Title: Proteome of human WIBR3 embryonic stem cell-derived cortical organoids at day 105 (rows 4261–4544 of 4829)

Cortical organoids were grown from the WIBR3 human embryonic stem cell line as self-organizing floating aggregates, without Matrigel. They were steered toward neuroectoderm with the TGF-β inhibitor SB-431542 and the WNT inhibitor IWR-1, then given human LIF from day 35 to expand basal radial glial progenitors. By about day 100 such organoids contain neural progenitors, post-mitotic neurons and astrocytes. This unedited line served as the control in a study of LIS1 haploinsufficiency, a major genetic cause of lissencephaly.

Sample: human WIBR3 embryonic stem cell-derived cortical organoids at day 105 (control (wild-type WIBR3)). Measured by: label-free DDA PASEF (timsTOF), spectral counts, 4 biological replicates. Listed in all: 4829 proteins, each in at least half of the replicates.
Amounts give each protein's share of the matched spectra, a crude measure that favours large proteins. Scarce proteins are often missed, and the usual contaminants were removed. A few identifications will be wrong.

• BCL7C – B-cell CLL/lymphoma 7 protein family member C	26 ppm
• MRPS21 – Small ribosomal subunit protein bS21m	26 ppm
• TTC19 – Tetratricopeptide repeat protein 19, mitochondrial	26 ppm
• UBE2D3 – Ubiquitin-conjugating enzyme E2 D3	26 ppm
• DAB2IP – Disabled homolog 2-interacting protein	26 ppm
• EI24 – Etoposide-induced protein 2.4 homolog	26 ppm
• PCBD2 – Pterin-4-alpha-carbinolamine dehydratase 2	26 ppm
• EPHA4 – Ephrin type-A receptor 4	26 ppm
• RPLP1 – Large ribosomal subunit protein P1	26 ppm
• MED1 – Mediator of RNA polymerase II transcription subunit 1	26 ppm
• GPN1 – GPN-loop GTPase 1	26 ppm
• UBE2R2 – Ubiquitin-conjugating enzyme E2 R2	26 ppm
• FGD1 – FYVE, RhoGEF and PH domain-containing protein 1	26 ppm
• NHEJ1 – Non-homologous end-joining factor 1	26 ppm
• MAB21L2 – Protein mab-21-like 2	26 ppm
• TEX264 – Testis-expressed protein 264	26 ppm
• GSTT2 – Glutathione S-transferase theta-2	26 ppm
• SLC25A17 – Peroxisomal membrane protein PMP34	26 ppm
• LYRM4 – LYR motif-containing protein 4	26 ppm
• RAP1GAP2 – Rap1 GTPase-activating protein 2	26 ppm
• STUM – Protein stum homolog	26 ppm
• ARL6IP1 – ADP-ribosylation factor-like protein 6-interacting protein 1	26 ppm
• BRAP – BRCA1-associated protein	26 ppm
• VWA8 – von Willebrand factor A domain-containing protein 8	26 ppm
• DYNLL2 – Dynein light chain 2, cytoplasmic	26 ppm
• TIMM29 – Mitochondrial import inner membrane translocase subunit Tim29	26 ppm
• RPS27L – Ribosomal protein eS27-like	26 ppm
• GOSR2 – Golgi SNAP receptor complex member 2	26 ppm
• UBE2Q1 – Ubiquitin-conjugating enzyme E2 Q1	26 ppm
• DGKI – Diacylglycerol kinase iota	26 ppm
• SYNGR1 – Synaptogyrin-1	26 ppm
• POLR2M – DNA-directed RNA polymerase II subunit GRINL1A	26 ppm
• ATP5PF – ATP synthase peripheral stalk subunit F6, mitochondrial	26 ppm
• SRP19 – Signal recognition particle 19 kDa protein	26 ppm
• STAMBP – STAM-binding protein	26 ppm
• RAB32 – Ras-related protein Rab-32	26 ppm
• BPTF – Nucleosome-remodeling factor subunit BPTF	26 ppm
• ERBB4 – Receptor tyrosine-protein kinase erbB-4	26 ppm
• QTRT1 – Queuine tRNA-ribosyltransferase catalytic subunit 1	26 ppm
• SELENOW – Selenoprotein W	26 ppm
• NRXN2 – Neurexin-2	26 ppm
• POLR3B – DNA-directed RNA polymerase III subunit RPC2	26 ppm
• MYH7 – Myosin-7	26 ppm
• POMP – Proteasome maturation protein	26 ppm
• TRAF6 – TNF receptor-associated factor 6	26 ppm
• UBE2C – Ubiquitin-conjugating enzyme E2 C	26 ppm
• MMAA – Methylmalonic aciduria type A protein, mitochondrial	26 ppm
• MIER1 – Mesoderm induction early response protein 1	26 ppm
• MRPL16 – Large ribosomal subunit protein uL16m	26 ppm
• GFOD2 – Glucose-fructose oxidoreductase domain-containing protein 2	26 ppm
• CDAN1 – Codanin-1	26 ppm
• ANGPTL2 – Angiopoietin-related protein 2	26 ppm
• NHS – Actin remodeling regulator NHS	26 ppm
• MRPS6 – Small ribosomal subunit protein bS6m	26 ppm
• TAF7 – Transcription initiation factor TFIID subunit 7	26 ppm
• CUTA – Protein CutA	26 ppm
• RFX1 – MHC class II regulatory factor RFX1	26 ppm
• CCDC92 – Coiled-coil domain-containing protein 92	26 ppm
• SLC25A53 – Solute carrier family 25 member 53	26 ppm
• SAMD4B – Protein Smaug homolog 2	26 ppm
• ZC3HC1 – Zinc finger C3HC-type protein 1	26 ppm
• UBAC2 – Ubiquitin-associated domain-containing protein 2	26 ppm
• POP1 – Ribonucleases P/MRP protein subunit POP1	26 ppm
• FAM177A1 – Protein FAM177A1	26 ppm
• PSMB9 – Proteasome subunit beta type-9	26 ppm
• BID – BH3-interacting domain death agonist	26 ppm
• ZFPL1 – Zinc finger protein-like 1	26 ppm
• EXOSC5 – Exosome complex component RRP46	26 ppm
• ATXN7L3B – Ataxin-7-like protein 3B	26 ppm
• SORBS2 – Sorbin and SH3 domain-containing protein 2	26 ppm
• METTL9 – Protein-L-histidine N-pros-methyltransferase	26 ppm
• MAP4K5 – Mitogen-activated protein kinase kinase kinase kinase 5	26 ppm
• MOV10 – Helicase MOV-10	26 ppm
• BCL9 – B-cell CLL/lymphoma 9 protein	26 ppm
• CIAO2B – Cytosolic iron-sulfur assembly component 2B	26 ppm
• PHF14 – PHD finger protein 14	26 ppm
• DCTD – Deoxycytidylate deaminase	26 ppm
• GTPBP6 – Putative GTP-binding protein 6	26 ppm
• RMC1 – Regulator of MON1-CCZ1 complex	26 ppm
• ZEB1 – Zinc finger E-box-binding homeobox 1	26 ppm
• ARPC1B – Actin-related protein 2/3 complex subunit 1B	26 ppm
• CAT – Catalase	26 ppm
• RAB34 – Ras-related protein Rab-34	26 ppm
• ARHGEF17 – Rho guanine nucleotide exchange factor 17	26 ppm
• NMT2 – Glycylpeptide N-tetradecanoyltransferase 2	26 ppm
• TRMT5 – tRNA (guanine(37)-N(1))-methyltransferase	26 ppm
• RTN4IP1 – NAD(P)H oxidoreductase RTN4IP1, mitochondrial	26 ppm
• PCDH9 – Protocadherin-9	26 ppm
• PHF5A – PHD finger-like domain-containing protein 5A	26 ppm
• GRIA2 – Glutamate receptor 2	26 ppm
• KRT19 – Keratin, type I cytoskeletal 19	26 ppm
• ERI3 – ERI1 exoribonuclease 3	26 ppm
• WDR59 – GATOR2 complex protein WDR59	26 ppm
• SSR3 – Translocon-associated protein subunit gamma	26 ppm
• TMCC3 – Transmembrane and coiled-coil domain protein 3	26 ppm
• MPHOSPH10 – U3 small nucleolar ribonucleoprotein protein MPP10	26 ppm
• SERPING1 – Plasma protease C1 inhibitor	26 ppm
• N4BP1 – NEDD4-binding protein 1	26 ppm
• MBD1 – Methyl-CpG-binding domain protein 1	26 ppm
• THOC5 – THO complex subunit 5	26 ppm
• QSOX2 – Sulfhydryl oxidase 2	26 ppm
• B3GAT3 – Galactosylgalactosylxylosylprotein 3-beta-glucuronosyltransferase 3	26 ppm
• CAMK1 – Calcium/calmodulin-dependent protein kinase type 1	26 ppm
• PRRC2B – Protein PRRC2B	26 ppm
• ZDHHC17 – Palmitoyltransferase ZDHHC17	26 ppm
• RENBP – N-acylglucosamine 2-epimerase	26 ppm
• INTS11 – Integrator complex subunit 11	26 ppm
• TANGO2 – Transport and Golgi organization protein 2 homolog	26 ppm
• PHF23 – PHD finger protein 23	26 ppm
• ZNF574 – Zinc finger protein 574	26 ppm
• SLAIN2 – SLAIN motif-containing protein 2	26 ppm
• CYBRD1 – Plasma membrane ascorbate-dependent reductase CYBRD1	26 ppm
• C1orf50 – Uncharacterized protein C1orf50	26 ppm
• HSPA2 – Heat shock-related 70 kDa protein 2	26 ppm
• PIP4P2 – Type 2 phosphatidylinositol 4,5-bisphosphate 4-phosphatase	26 ppm
• SERPINE2 – Glia-derived nexin	26 ppm
• PRPF38A – Pre-mRNA-splicing factor 38A	26 ppm
• AKT1S1 – Proline-rich AKT1 substrate 1	26 ppm
• EXTL2 – Exostosin-like 2	26 ppm
• TRMT6 – tRNA (adenine(58)-N(1))-methyltransferase non-catalytic subunit TRM6	26 ppm
• ASF1A – Histone chaperone ASF1A	26 ppm
• PAM – Peptidyl-glycine alpha-amidating monooxygenase	26 ppm
• MTCL2 – Microtubule cross-linking factor 2	26 ppm
• CFAP298 – Cilia- and flagella-associated protein 298	26 ppm
• PLCB4 – 1-phosphatidylinositol 4,5-bisphosphate phosphodiesterase beta-4	26 ppm
• SIRT3 – NAD-dependent protein deacetylase sirtuin-3, mitochondrial	26 ppm
• RNF13 – E3 ubiquitin-protein ligase RNF13	26 ppm
• CYB5B – Cytochrome b5 type B	26 ppm
• RNASET2 – Ribonuclease T2	26 ppm
• SLC33A1 – Acetyl-coenzyme A transporter 1	26 ppm
• MIA2 – Melanoma inhibitory activity protein 2	26 ppm
• ENSA – Alpha-endosulfine	26 ppm
• GTF3C2 – General transcription factor 3C polypeptide 2	26 ppm
• CHD1L – Chromodomain-helicase-DNA-binding protein 1-like	26 ppm
• TMPPE – Transmembrane protein with metallophosphoesterase domain	26 ppm
• COX20 – Cytochrome c oxidase assembly protein COX20, mitochondrial	26 ppm
• NUDT4 – Diphosphoinositol polyphosphate phosphohydrolase 2	26 ppm
• EXOC6 – Exocyst complex component 6	26 ppm
• RAP2C – Ras-related protein Rap-2c	26 ppm
• IGFBP5 – Insulin-like growth factor-binding protein 5	26 ppm
• STMN3 – Stathmin-3	26 ppm
• SLC37A4 – Glucose-6-phosphate exchanger SLC37A4	26 ppm
• LY6H – Lymphocyte antigen 6H	26 ppm
• KDM4B – Lysine-specific demethylase 4B	26 ppm
• NOP9 – Nucleolar protein 9	26 ppm
• CAAP1 – Caspase activity and apoptosis inhibitor 1	26 ppm
• WAC – WW domain-containing adapter protein with coiled-coil	26 ppm
• UBL7 – Ubiquitin-like protein 7	26 ppm
• BAALC – Brain and acute leukemia cytoplasmic protein	26 ppm
• TMF1 – TATA element modulatory factor	26 ppm
• HACE1 – E3 ubiquitin-protein ligase HACE1	26 ppm
• FAM117B – Protein FAM117B	26 ppm
• EML2 – Echinoderm microtubule-associated protein-like 2	26 ppm
• TUT4 – Terminal uridylyltransferase 4	26 ppm
• POLD3 – DNA polymerase delta subunit 3	26 ppm
• TAF6 – Transcription initiation factor TFIID subunit 6	26 ppm
• FHIT – Bis(5'-adenosyl)-triphosphatase	26 ppm
• DNAJC2 – DnaJ homolog subfamily C member 2	26 ppm
• HMGN2 – Non-histone chromosomal protein HMG-17	26 ppm
• KSR1 – Kinase suppressor of Ras 1	26 ppm
• EXOG – Nuclease EXOG, mitochondrial	26 ppm
• RLIG1 – RNA ligase 1	26 ppm
• METTL14 – N(6)-adenosine-methyltransferase non-catalytic subunit METTL14	26 ppm
• EDEM3 – ER degradation-enhancing alpha-mannosidase-like protein 3	26 ppm
• FUT8 – Alpha-(1,6)-fucosyltransferase	26 ppm
• PRMT2 – Protein arginine N-methyltransferase 2	26 ppm
• GOLGA1 – Golgin subfamily A member 1	26 ppm
• HNMT – Histamine N-methyltransferase	26 ppm
• ZKSCAN1 – Zinc finger protein with KRAB and SCAN domains 1	26 ppm
• EMG1 – Ribosomal RNA small subunit methyltransferase NEP1	26 ppm
• TTC4 – Tetratricopeptide repeat protein 4	26 ppm
• PRKAB1 – 5'-AMP-activated protein kinase subunit beta-1	26 ppm
• ARHGEF6 – Rho guanine nucleotide exchange factor 6	26 ppm
• CBX4 – E3 SUMO-protein ligase CBX4	26 ppm
• DIAPH2 – Protein diaphanous homolog 2	26 ppm
• BRK1 – Protein BRICK1	26 ppm
• ME1 – NADP-dependent malic enzyme	26 ppm
• SLC1A1 – Excitatory amino acid transporter 3	26 ppm
• HYPK – Huntingtin-interacting protein K	26 ppm
• GABRA3 – Gamma-aminobutyric acid receptor subunit alpha-3	26 ppm
• MTHFD1L – Monofunctional C1-tetrahydrofolate synthase, mitochondrial	26 ppm
• ADGRL2 – Adhesion G protein-coupled receptor L2	26 ppm
• MICALL1 – MICAL-like protein 1	26 ppm
• SPTBN4 – Spectrin beta chain, non-erythrocytic 4	26 ppm
• AMOTL2 – Angiomotin-like protein 2	26 ppm
• BCAS2 – Pre-mRNA-splicing factor SPF27	26 ppm
• BCAM – Basal cell adhesion molecule	26 ppm
• PRP4K – Serine/threonine-protein kinase PRP4 homolog	26 ppm
• DYNC2H1 – Cytoplasmic dynein 2 heavy chain 1	26 ppm
• ASAP2 – Arf-GAP with SH3 domain, ANK repeat and PH domain-containing protein 2	26 ppm
• IRS2 – Insulin receptor substrate 2	26 ppm
• SIL1 – Nucleotide exchange factor SIL1	26 ppm
• PIGO – GPI ethanolamine phosphate transferase 3, catalytic subunit	26 ppm
• MIDEAS – Mitotic deacetylase-associated SANT domain protein	26 ppm
• NBR1 – Next to BRCA1 gene 1 protein	26 ppm
• DLG5 – Disks large homolog 5	26 ppm
• MSH3 – DNA mismatch repair protein Msh3	26 ppm
• GLCE – D-glucuronyl C5-epimerase	26 ppm
• RTF2 – Replication termination factor 2	26 ppm
• PEX19 – Peroxisomal biogenesis factor 19	26 ppm
• NADSYN1 – Glutamine-dependent NAD(+) synthetase	26 ppm
• TRMT1 – tRNA (guanine(26)-N(2))-dimethyltransferase	26 ppm
• R3HCC1 – R3H and coiled-coil domain-containing protein 1	26 ppm
• SUPT4H1 – Transcription elongation factor SPT4	26 ppm
• KAT7 – Histone acetyltransferase KAT7	26 ppm
• TTI1 – TELO2-interacting protein 1 homolog	26 ppm
• NDUFC2-KCTD14 – NADH dehydrogenase [ubiquinone] 1 subunit C2, isoform 2	26 ppm
• MIF4GD – MIF4G domain-containing protein	26 ppm
• ARHGAP32 – Rho GTPase-activating protein 32	26 ppm
• CACNB1 – Voltage-dependent L-type calcium channel subunit beta-1	26 ppm
• NUMBL – Numb-like protein	26 ppm
• SGIP1 – SH3-containing GRB2-like protein 3-interacting protein 1	26 ppm
• ITGA5 – Integrin alpha-5	26 ppm
• TMEM181 – Transmembrane protein 181	26 ppm
• KCMF1 – E3 ubiquitin-protein ligase KCMF1	26 ppm
• FOCAD – Focadhesin	26 ppm
• LARP4B – La-related protein 4B	26 ppm
• MAPKAPK2 – MAP kinase-activated protein kinase 2	26 ppm
• ALG8 – Dolichyl pyrophosphate Glc1Man9GlcNAc2 alpha-1,3-glucosyltransferase	26 ppm
• JAK1 – Tyrosine-protein kinase JAK1	26 ppm
• NSMCE3 – Non-structural maintenance of chromosomes element 3 homolog	26 ppm
• FLCN – Folliculin	26 ppm
• ATG9A – Autophagy-related protein 9A	26 ppm
• PHF3 – PHD finger protein 3	26 ppm
• TIAM1 – Rho guanine nucleotide exchange factor TIAM1	26 ppm
• FDX1 – Adrenodoxin, mitochondrial	26 ppm
• SIPA1L2 – Signal-induced proliferation-associated 1-like protein 2	26 ppm
• STK38 – Serine/threonine-protein kinase 38	26 ppm
• RPL29 – Large ribosomal subunit protein eL29	26 ppm
• TRA2A – Transformer-2 protein homolog alpha	26 ppm
• SH3GL3 – Endophilin-A3	26 ppm
• SNTB1 – Beta-1-syntrophin	26 ppm
• TRAPPC6B – Trafficking protein particle complex subunit 6B	26 ppm
• KIAA1671 – Uncharacterized protein KIAA1671	26 ppm
• NLE1 – Notchless protein homolog 1	26 ppm
• SPRYD4 – SPRY domain-containing protein 4	26 ppm
• MAP9 – Microtubule-associated protein 9	26 ppm
• TSR1 – Pre-rRNA-processing protein TSR1 homolog	26 ppm
• CDC42EP1 – Cdc42 effector protein 1	26 ppm
• SQSTM1 – Sequestosome-1	26 ppm
• STARD3NL – STARD3 N-terminal-like protein	26 ppm
• THY1 – Thy-1 membrane glycoprotein	26 ppm
• MINDY3 – Ubiquitin carboxyl-terminal hydrolase MINDY-3	26 ppm
• SMPD1 – Sphingomyelin phosphodiesterase	26 ppm
• GCHFR – GTP cyclohydrolase 1 feedback regulatory protein	26 ppm
• LRP4 – Low-density lipoprotein receptor-related protein 4	26 ppm
• ARG2 – Arginase-2, mitochondrial	26 ppm
• UGGT2 – UDP-glucose:glycoprotein glucosyltransferase 2	26 ppm
• CCT6B – T-complex protein 1 subunit zeta-2	26 ppm
• HSPA14 – Heat shock 70 kDa protein 14	26 ppm
• CBR4 – 3-oxoacyl-[acyl-carrier-protein] reductase	26 ppm
• HECTD3 – E3 ubiquitin-protein ligase HECTD3	26 ppm
• OTUD4 – OTU domain-containing protein 4	26 ppm
• TOMM20 – Mitochondrial import receptor subunit TOM20 homolog	26 ppm
• CEND1 – Cell cycle exit and neuronal differentiation protein 1	26 ppm
• FXN – Frataxin, mitochondrial	26 ppm
• SLC35F1 – Solute carrier family 35 member F1	26 ppm
• SLC39A10 – Zinc transporter ZIP10	26 ppm
• C11orf68 – UPF0696 protein C11orf68	26 ppm
• CRELD2 – Protein disulfide isomerase CRELD2	26 ppm
• DPY19L3 – Protein C-mannosyl-transferase DPY19L3	26 ppm
• TRMT112 – Multifunctional methyltransferase subunit TRM112-like protein	26 ppm
• MGRN1 – E3 ubiquitin-protein ligase MGRN1	26 ppm
• MTPAP – Poly(A) RNA polymerase, mitochondrial	26 ppm
• HIGD1A – HIG1 domain family member 1A, mitochondrial	26 ppm
• HDAC4 – Histone deacetylase 4	26 ppm
• KCTD5 – BTB/POZ domain-containing protein KCTD5	26 ppm
• MLST8 – Target of rapamycin complex subunit LST8	26 ppm
• EHMT1 – Histone-lysine N-methyltransferase EHMT1	26 ppm
• NXT1 – NTF2-related export protein 1	26 ppm
• PIPSL – Putative PIP5K1A and PSMD4-like protein	26 ppm
• EPHA5 – Ephrin type-A receptor 5	26 ppm
• YIPF5 – Protein YIPF5	26 ppm
• MRPS18B – Small ribosomal subunit protein mS40	26 ppm
• C2CD4C – C2 calcium-dependent domain-containing protein 4C	26 ppm
• BRD7 – Bromodomain-containing protein 7	26 ppm
• SLC4A2 – Anion exchange protein 2	26 ppm
• CYP2U1 – Cytochrome P450 2U1	26 ppm
• EXOSC9 – Exosome complex component RRP45	26 ppm
• DNAAF10 – Dynein axonemal assembly factor 10	26 ppm
• UHRF2 – E3 ubiquitin-protein ligase UHRF2	26 ppm
• DDX47 – Probable ATP-dependent RNA helicase DDX47	26 ppm
• NT5C3A – Cytosolic 5'-nucleotidase 3A	26 ppm
• CDK12 – Cyclin-dependent kinase 12	26 ppm